# Rattus norvegicus Synaptotagmin-1 (Syt1) [P21707]

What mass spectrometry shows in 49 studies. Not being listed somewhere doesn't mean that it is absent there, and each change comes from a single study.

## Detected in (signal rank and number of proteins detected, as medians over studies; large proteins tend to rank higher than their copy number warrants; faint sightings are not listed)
  medial amygdala	no. 66 of 4500 (1 study)
  nucleus accumbens	no. 76 of 5900 (2 studies, 64 to 89)
  frontal cortex	no. 80 of 5800 (2 studies, 50 to 110)
  neocortex	no. 70 of 3300 (1 study)
  medial prefrontal cortex	no. 84 of 4500 (1 study)
  hippocampus	no. 88 of 4000 (11 studies, middle half 78 to 100)
  cerebral cortex	no. 93 of 3900 (1 study)
  lateral septum	no. 99 of 3800 (1 study)
  brain	no. 150 of 3000 (8 studies, middle half 110 to 170)
  neurointermediate lobe of pituitary	no. 290 of 7400 (2 studies, 220 to 370)
  retina	no. 99 of 690 (1 study)
  cortical neurons	no. 230 of 3300 (2 studies, 220 to 240)
  cerebellum molecular layer	no. 290 of 5100 (1 study)
  visual cortex	no. 250 of 1900 (1 study)
  spinal cord	no. 580 of 6200 (3 studies, 300 to 1100)
  cerebellar white matter	no. 600 of 4900 (1 study)
  cultured neuronal cells	no. 680 of 6300 (1 study)
  spinal dorsal horn	no. 630 of 1700 (1 study)
  left atrium	no. 1400 of 5600 (1 study)
  right atrium	no. 1600 of 5700 (1 study)
  PC12 cells	no. 1600 of 3600 (1 study)
  right ventricle	no. 2100 of 5300 (1 study)
  left ventricle	no. 2500 of 5400 (1 study)
  heart	no. 3500 of 6700 (1 study)
  trigeminal ganglion	no. 3100 of 4800 (1 study)

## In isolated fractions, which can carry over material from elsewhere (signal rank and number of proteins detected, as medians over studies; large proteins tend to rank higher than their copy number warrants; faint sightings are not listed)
  brain, synaptic vesicles	no. 8 of 2300 (2 studies, 6 to 10)
  frontal cortex, synaptosomes	no. 28 of 6700 (1 study)
  hippocampus, synaptosomes	no. 23 of 2100 (1 study)
  hippocampus, synaptoneurosomes	no. 32 of 3800 (1 study)
  cultured neurons, membranes	no. 59 of 2300 (1 study)
  striatum, membranes	no. 62 of 2400 (1 study)
  prefrontal cortex, synaptosomes	no. 89 of 1800 (1 study)
  cultured neuronal cells, culture medium	no. 440 of 2900 (1 study)

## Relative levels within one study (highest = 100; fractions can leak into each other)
  brain 100, testis 1, skeletal muscle 1, spleen 1

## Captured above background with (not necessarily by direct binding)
  Lys63-ubiquitin pull-down vs control pull-down [pull-downs from primary rat cortical neuron cultures]: 2.8x (n=3)

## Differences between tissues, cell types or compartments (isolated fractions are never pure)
  synaptic vesicle fraction vs synaptosome fraction [Rattus norvegicus brain]: 14x higher (n=3)
  brain vs liver [Rattus norvegicus]: quantified only in brain (n=3)
  left atrium vs left ventricle [heart tissue of rats]: 3x higher (n=3)